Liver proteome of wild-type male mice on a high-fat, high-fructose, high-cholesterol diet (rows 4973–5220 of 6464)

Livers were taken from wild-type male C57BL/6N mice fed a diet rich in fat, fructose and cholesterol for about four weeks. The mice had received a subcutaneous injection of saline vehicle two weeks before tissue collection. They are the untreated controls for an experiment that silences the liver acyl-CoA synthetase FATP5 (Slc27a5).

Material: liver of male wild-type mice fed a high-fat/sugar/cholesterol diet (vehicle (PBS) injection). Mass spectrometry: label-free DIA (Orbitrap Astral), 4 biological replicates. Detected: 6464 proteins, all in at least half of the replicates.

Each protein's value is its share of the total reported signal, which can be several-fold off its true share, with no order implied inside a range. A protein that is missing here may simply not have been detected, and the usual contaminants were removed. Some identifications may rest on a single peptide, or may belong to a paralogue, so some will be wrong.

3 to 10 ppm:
  Adam17 (Disintegrin and metalloproteinase domain-containing protein 17) [Q9Z0F8]
  Adck5 (Uncharacterized aarF domain-containing protein kinase 5) [Q80V03]
  Adgre5 (Adhesion G protein-coupled receptor E5) [Q9Z0M6]
  Aftph (Aftiphilin) [Q80WT5]
  Agps (Alkyldihydroxyacetonephosphate synthase, peroxisomal) [Q8C0I1]
  Alas1 (5-aminolevulinate synthase, non-specific, mitochondrial) [Q8VC19]
  Alas2 (5-aminolevulinate synthase, erythroid-specific, mitochondrial) [P08680]
  Ankmy2 (Ankyrin repeat and MYND domain-containing protein 2) [Q3TPE9]
  Aoc3 (Amine oxidase [copper-containing] 3) [O70423]
  Arhgap25 (Rho GTPase-activating protein 25) [Q8BYW1]
  Arhgap35 (Rho GTPase-activating protein 35) [Q91YM2]
  Arhgef10l (Rho guanine nucleotide exchange factor 10-like protein) [A2AWP8]
  Arid1b (AT-rich interactive domain-containing protein 1B) [E9Q4N7]
  Arln (Sarcoplasmic/endoplasmic reticulum calcium ATPase regulator ARLN) [Q99M08]
  Arsg (Arylsulfatase G) [Q3TYD4]
  Asap1 (Arf-GAP with SH3 domain, ANK repeat and PH domain-containing protein 1) [Q9QWY8]
  Asdurf (Asnsd1 upstream reading frame) [A0A494BB10]
  B3gnt7 (UDP-GlcNAc:betaGal beta-1,3-N-acetylglucosaminyltransferase 7) [Q8K0J2]
  Bcr (Breakpoint cluster region protein) [Q6PAJ1]
  Bfar (Bifunctional apoptosis regulator) [Q8R079]
  Bop1 (Ribosome biogenesis protein BOP1) [P97452]
  Borcs8 (BLOC-1-related complex subunit 8) [Q9D6Y4]
  Cadm3 (Cell adhesion molecule 3) [Q99N28]
  Card19 (Caspase recruitment domain-containing protein 19) [Q9D1I2]
  Cbl (E3 ubiquitin-protein ligase CBL) [P22682]
  Ccdc168 (Coiled-coil domain containing 168) [A0A571BEV2]
  Ccdc178 (Coiled-coil domain-containing protein 178) [Q8CDV0]
  Cd177 (CD177 antigen) [Q8R2S8]
  Cd84 (SLAM family member 5) [Q18PI6]
  Cdc16 (Cell division cycle protein 16 homolog) [Q8R349]
  Cdip1 (Cell death-inducing p53-target protein 1) [Q9DB75]
  Cfhr1 (Complement factor H-related 1) [Q61406]
  Chil4 (Chitinase-like protein 4) [Q91Z98]
  Cic (Protein capicua homolog) [Q924A2]
  Clec1b (C-type lectin domain family 1 member B) [Q9JL99]
  Cnih4 (Protein cornichon homolog 4) [Q9CX13]
  Cpb1 (Carboxypeptidase B) [B2RS76]
  Crp (C-reactive protein) [P14847]
  Csnk1g3 (Casein kinase I isoform gamma-3) [Q8C4X2]
  Ctdp1 (RNA polymerase II subunit A C-terminal domain phosphatase) [Q7TSG2]
  Cux1 (Homeobox protein cut-like 1) [P53564]
  Cyld (Ubiquitin carboxyl-terminal hydrolase CYLD) [Q80TQ2]
  Cyria (CYFIP-related Rac1 interactor A) [Q8BHZ0]
  Dbr1 (Lariat debranching enzyme) [Q923B1]
  Dcaf7 (DDB1- and CUL4-associated factor 7) [P61963]
  Depdc7 (DEP domain-containing protein 7) [Q91WS7]
  Dgat2 (Diacylglycerol O-acyltransferase 2) [Q9DCV3]
  Dnaaf5 (Dynein axonemal assembly factor 5) [B9EJR8]
  Dnajc30 (DnaJ homolog subfamily C member 30, mitochondrial) [P59041]
  Dnttip2 (Deoxynucleotidyltransferase terminal-interacting protein 2) [Q8R2M2]
  Dph2 (2-(3-amino-3-carboxypropyl)histidine synthase subunit 2) [Q9CR25]
  Dtnb (Dystrobrevin beta) [O70585]
  Dus1l (tRNA-dihydrouridine(16/17) synthase [NAD(P)(+)]-like) [Q8C2P3]
  Eef1a2 (Elongation factor 1-alpha 2) [P62631]
  Efna1 (Ephrin-A1) [P52793]
  Eif1ax (Eukaryotic translation initiation factor 1A, X-chromosomal) [Q8BMJ3]
  Eif4e3 (Eukaryotic translation initiation factor 4E type 3) [Q9DBB5]
  Engase (Cytosolic endo-beta-N-acetylglucosaminidase) [Q8BX80]
  Exoc6b (Exocyst complex component 6B) [A6H5Z3]
  Fas (Tumor necrosis factor receptor superfamily member 6) [P25446]
  Foxred1 (FAD-dependent oxidoreductase domain-containing protein 1) [Q3TQB2]
  Ftsj3 (pre-rRNA 2'-O-ribose RNA methyltransferase FTSJ3) [Q9DBE9]
  Gemin5 (Gem-associated protein 5) [Q8BX17]
  Ggh (Gamma-glutamyl hydrolase) [Q9Z0L8]
  Ghdc (GH3 domain-containing protein) [Q99J23]
  Gm17949 (Predicted gene, 17949) [A0A1B0GRV7]
  Gm58354 (Predicted gene, 58354) [A0AAQ4VMW9]
  Gmds (GDP-mannose 4,6 dehydratase) [Q8K0C9]
  Gnb4 (Guanine nucleotide-binding protein subunit beta-4) [P29387]
  Gngt2 (Guanine nucleotide-binding protein G(I)/G(S)/G(O) subunit gamma-T2) [Q61017]
  Gpatch11 (G patch domain-containing protein 11) [Q3UFS4]
  Grk2 (Beta-adrenergic receptor kinase 1) [Q99MK8]
  Gsk3a (Glycogen synthase kinase-3 alpha) [Q2NL51]
  Gtf3c3 (General transcription factor IIIC, polypeptide 3) [Q3TMP1]
  Gtf3c4 (General transcription factor 3C polypeptide 4) [Q8BMQ2]
  Gtpbp4 (GTP-binding protein 4) [Q99ME9]
  Gucy1a1 (Guanylate cyclase soluble subunit alpha-1) [Q9ERL9]
  Gucy1b1 (Guanylate cyclase soluble subunit beta-1) [O54865]
  Hdac10 (Polyamine deacetylase HDAC10) [Q6P3E7]
  Hdac6 (Protein deacetylase HDAC6) [Q9Z2V5]
  Hip1 (Huntingtin-interacting protein 1) [Q8VD75]
  Hsbp1 (Heat shock factor-binding protein 1) [Q9CQZ1]
  Hscb (Iron-sulfur cluster co-chaperone protein HscB) [Q8K3A0]
  Hsdl1 (Inactive hydroxysteroid dehydrogenase-like protein 1) [Q8BTX9]
  Htt (Huntingtin) [P42859]
  Igfals (Insulin-like growth factor-binding protein complex acid labile subunit) [P70389]
  Ighv6-3 (Immunoglobulin heavy variable 6-3) [A0A075B5T2]
  Ighv7-1 (Immunoglobulin heavy variable 7-1) [A0A075B5S2]
  Igkv12-46 (Immunoglobulin kappa variable 12-46) [A0A140T8P6]
  Inpp5f (Phosphatidylinositide phosphatase SAC2) [Q8CDA1]
  Ints10 (Integrator complex subunit 10) [Q8K2A7]
  Irak4 (Interleukin-1 receptor-associated kinase 4) [Q8R4K2]
  Itgam (Integrin alpha-M) [P05555]
  Jmjd6 (Bifunctional arginine demethylase and lysyl-hydroxylase JMJD6) [Q9ERI5]
  Klc1 (Kinesin light chain 1) [O88447]
  Lats1 (Serine/threonine-protein kinase LATS1) [Q8BYR2]
  Leo1 (RNA polymerase-associated protein LEO1) [Q5XJE5]
  Lipe (Hormone-sensitive lipase) [P54310]
  Lpin2 (Phosphatidate phosphatase LPIN2) [Q99PI5]
  Lsm1 (U6 snRNA-associated Sm-like protein LSm1) [Q8VC85]
  Lsm14b (Protein LSM14 homolog B) [Q8CGC4]
  Lsm5 (U6 snRNA-associated Sm-like protein LSm5) [P62322]
  Ltn1 (E3 ubiquitin-protein ligase listerin) [Q6A009]
  Lxn (Latexin) [P70202]
  Map4k5 (Mitogen-activated protein kinase kinase kinase kinase 5) [Q8BPM2]
  Mcm2 (DNA replication licensing factor MCM2) [P97310]
  Mcm7 (DNA replication licensing factor MCM7) [Q61881]
  Mea1 (Male-enhanced antigen 1) [Q64327]
  Mff (Mitochondrial fission factor) [Q6PCP5]
  Mgat1 (Alpha-1,3-mannosyl-glycoprotein 2-beta-N-acetylglucosaminyltransferase) [P27808]
  Mief1 (Mitochondrial dynamics protein MID51) [Q8BGV8]
  Mlf2 (Myeloid leukemia factor 2) [Q99KX1]
  Mndal (Myeloid cell nuclear differentiation antigen-like protein) [D0QMC3]
  Mon1a (Vacuolar fusion protein MON1 homolog A) [Q6PDG8]
  Mrtfb (Myocardin-related transcription factor B) [P59759]
  Msh6 (DNA mismatch repair protein Msh6) [P54276]
  mt-Co3 (Cytochrome c oxidase subunit 3) [P00416]
  Mt2 (Metallothionein-2) [P02798]
  Mtif3 (Translation initiation factor IF-3, mitochondrial) [Q9CZD5]
  Mtmr2 (Phosphatidylinositol-3,5-bisphosphate 3-phosphatase MTMR2) [Q9Z2D1]
  Mustn1 (Musculoskeletal embryonic nuclear protein 1) [Q99JI1]
  Mvd (Diphosphomevalonate decarboxylase) [Q99JF5]
  Myo5b (Unconventional myosin-Vb) [P21271]
  Myom1 (Myomesin-1) [Q62234]
  Nelfcd (Negative elongation factor D) [Q922L6]
  Nfx1 (Transcriptional repressor NF-X1) [B1AY10]
  Nfxl1 (Nuclear transcription factor, X-box binding-like 1) [E9Q8I7]
  Nhej1 (Non-homologous end-joining factor 1) [Q3KNJ2]
  Nhsl1 (NHS-like protein 1) [Q8CAF4]
  Nob1 (RNA-binding protein NOB1) [Q8BW10]
  Nol6 (Nucleolar protein 6) [Q8R5K4]
  Nostrin (Nostrin) [Q6WKZ7]
  Nr1d1 (Nuclear receptor subfamily 1 group D member 1) [Q3UV55]
  Nr2f6 (Nuclear receptor subfamily 2 group F member 6) [P43136]
  Nrp1 (Neuropilin-1) [P97333]
  Oas1a (2'-5'-oligoadenylate synthase 1A) [P11928]
  Otud7b (OTU domain-containing protein 7B) [B2RUR8]
  Pank4 (4'-phosphopantetheine phosphatase) [Q80YV4]
  Papola (Poly(A) polymerase alpha) [Q61183]
  Parvb (Beta-parvin) [Q9ES46]
  Pde4dip (Myomegalin) [Q80YT7]
  Pde9a (High affinity cGMP-specific 3',5'-cyclic phosphodiesterase 9A) [O70628]
  Pdpk1 (3-phosphoinositide-dependent protein kinase 1) [Q9Z2A0]
  Pgk2 (Phosphoglycerate kinase 2) [P09041]
  Phaf1 (Phagosome assembly factor 1) [Q922R1]
  Phax (Phosphorylated adapter RNA export protein) [Q9JJT9]
  Phldb1 (Pleckstrin homology-like domain family B member 1) [Q6PDH0]
  Pip4p1 (Type 1 phosphatidylinositol 4,5-bisphosphate 4-phosphatase) [Q3TWL2]
  Pithd1 (PITH domain-containing protein 1) [Q8BWR2]
  Plcl2 (Inactive phospholipase C-like protein 2) [Q8K394]
  Plin4 (Perilipin-4) [O88492]
  Plod1 (Procollagen-lysine,2-oxoglutarate 5-dioxygenase 1) [Q9R0E2]
  Plp2 (Proteolipid protein 2) [Q9R1Q7]
  Pmvk (Phosphomevalonate kinase) [Q9D1G2]
  Pnlip (Pancreatic triacylglycerol lipase) [Q6P8U6]
  Ppp1r3b (Protein phosphatase 1 regulatory subunit 3B) [Q8C767]
  Ppp1r9b (Neurabin-2) [Q6R891]
  Ptdss1 (Phosphatidylserine synthase 1) [Q99LH2]
  Ptp4a2 (Protein tyrosine phosphatase type IVA 2) [O70274]
  Pum2 (Pumilio homolog 2) [Q80U58]
  Pwp2 (Periodic tryptophan protein 2 homolog) [Q8BU03]
  Pxdn (Peroxidasin homolog) [Q3UQ28]
  Q0VG49 (Uncharacterized protein C15orf61 homolog)
  Q9D7E4 (UPF0449 protein C19orf25 homolog)
  Rab19 (Ras-related protein Rab-19) [P35294]
  Rab27a (Ras-related protein Rab-27A) [Q9ERI2]
  Rab2b (Ras-related protein Rab-2B) [P59279]
  Rab30 (Ras-related protein Rab-30) [Q923S9]
  Ralbp1 (RalA-binding protein 1) [Q62172]
  Ralgapb (Ral GTPase-activating protein subunit beta) [Q8BQZ4]
  Rarres2 (Retinoic acid receptor responder protein 2) [Q9DD06]
  Rasa1 (Ras GTPase-activating protein 1) [E9PYG6]
  Rbbp6 (E3 ubiquitin-protein ligase RBBP6) [P97868]
  Rbmx (RNA-binding motif protein, X chromosome) [Q9WV02]
  Rchy1 (RING finger and CHY zinc finger domain-containing protein 1) [Q9CR50]
  Retnlg (Resistin-like gamma) [Q8K426]
  Rev1 (DNA repair protein REV1) [Q920Q2]
  Rfc3 (Replication factor C subunit 3) [Q8R323]
  Rgl3 (Ral guanine nucleotide dissociation stimulator-like 3) [Q3UYI5]
  Rint1 (RAD50-interacting protein 1) [Q8BZ36]
  Rpa1 (Replication protein A 70 kDa DNA-binding subunit) [Q8VEE4]
  Rps6ka4 (Ribosomal protein S6 kinase alpha-4) [Q9Z2B9]
  Rrm1 (Ribonucleoside-diphosphate reductase large subunit) [P07742]
  Rrs1 (Ribosome biogenesis regulatory protein homolog) [Q9CYH6]
  RtcA (RNA 3'-terminal phosphate cyclase) [Q9D7H3]
  Rtp3 (Receptor-transporting protein 3) [Q5QGU6]
  Scaf8 (SR-related and CTD-associated factor 8) [Q6DID3]
  Seh1l (Nucleoporin SEH1) [Q8R2U0]
  Sema4g (Semaphorin-4G) [Q9WUH7]
  Serpinb6b (NK13) [O08804]
  Sgsh (Heparan N-sulfatase) [Q9EQ08]
  Sh3d19 (SH3 domain-containing protein 19) [Q91X43]
  Sh3kbp1 (SH3 domain-containing kinase-binding protein 1) [Q8R550]
  Sidt2 (SID1 transmembrane family member 2) [Q8CIF6]
  Sin3a (Paired amphipathic helix protein Sin3a) [Q60520]
  Sirpa (Tyrosine-protein phosphatase non-receptor type substrate 1) [P97797]
  Slc35f6 (Solute carrier family 35 member F6) [Q8VE96]
  Slc38a10 (Solute carrier family 38 member 10) [Q5I012]
  Slc47a1 (Multidrug and toxin extrusion protein 1) [Q8K0H1]
  Smug1 (Single-strand selective monofunctional uracil DNA glycosylase) [Q6P5C5]
  Spag7 (Sperm-associated antigen 7) [Q7TNE3]
  Spp2 (Secreted phosphoprotein 24) [Q8K1I3]
  Srpk2 (SRSF protein kinase 2) [O54781]
  Ssh3 (Protein phosphatase Slingshot homolog 3) [Q8K330]
  St3gal5 (Lactosylceramide alpha-2,3-sialyltransferase) [O88829]
  Stambp (STAM-binding protein) [Q9CQ26]
  Stim2 (Stromal interaction molecule 2) [P83093]
  Strbp (Spermatid perinuclear RNA-binding protein) [Q91WM1]
  Stxbp5 (Syntaxin-binding protein 5) [Q8K400]
  Syk (Tyrosine-protein kinase SYK) [P48025]
  Tacc1 (Transforming acidic coiled-coil-containing protein 1) [Q6Y685]
  Tarbp2 (RISC-loading complex subunit TARBP2) [P97473]
  Tbc1d10b (TBC1 domain family member 10B) [Q8BHL3]
  Tbc1d13 (TBC1 domain family member 13) [Q8R3D1]
  Tbc1d2b (TBC1 domain family member 2B) [Q3U0J8]
  Tbl3 (Transducin beta-like protein 3) [Q8C4J7]
  Tcn2 (Transcobalamin-2) [O88968]
  Tdg (G/T mismatch-specific thymine DNA glycosylase) [P56581]
  Tmem176b (Transmembrane protein 176B) [Q9R1Q6]
  Tnnt3 (Troponin T, fast skeletal muscle) [Q9QZ47]
  Tom1l2 (TOM1-like protein 2) [Q5SRX1]
  Trappc9 (Trafficking protein particle complex subunit 9) [Q3U0M1]
  Trim21 (E3 ubiquitin-protein ligase TRIM21) [Q62191]
  Trip10 (Cdc42-interacting protein 4) [Q8CJ53]
  Trit1 (tRNA dimethylallyltransferase) [Q80UN9]
  Ttc13 (Tetratricopeptide repeat domain 13) [A0A1L1SSC7]
  Ttc27 (Tetratricopeptide repeat protein 27) [Q8CD92]
  Tubgcp2 (Gamma-tubulin complex component 2) [Q921G8]
  Ubr1 (E3 ubiquitin-protein ligase UBR1) [O70481]
  Ubr2 (E3 ubiquitin-protein ligase UBR2) [Q6WKZ8]
  Uckl1 (Uridine-cytidine kinase-like 1) [Q91YL3]
  Usp25 (Ubiquitin carboxyl-terminal hydrolase 25) [P57080]
  Usp38 (Ubiquitin carboxyl-terminal hydrolase 38) [Q8BW70]
  Uvrag (UV radiation resistance-associated protein) [Q8K245]
  Vma12 (Vacuolar ATPase assembly protein VMA12) [Q5SYH2]
  Vnn3 (Vascular non-inflammatory molecule 3) [Q9QZ25]
  Vps13a (Intermembrane lipid transfer protein VPS13A) [Q5H8C4]
  Vrk3 (Serine/threonine-protein kinase VRK3) [Q8K3G5]
  Wdr26 (WD repeat-containing protein 26) [Q8C6G8]
  Wdr36 (WD repeat domain 36) [Q3TAQ9]
  Wdr73 (Integrator complex assembly factor WDR73) [Q9CWR1]
  Wfs1 (Wolframin) [P56695]
  Wiz (Protein Wiz) [O88286]
  Yipf1 (Protein YIPF1) [Q91VU1]
  Ylpm1 (YLP motif-containing protein 1) [Q9R0I7]
  Yrdc (Threonylcarbamoyl-AMP synthase) [Q3U5F4]
  Zc3h7b (Zinc finger CCCH type containing 7B) [F8VPP8]
  Zng1 (Zinc-regulated GTPase metalloprotein activator 1) [Q8VEH6]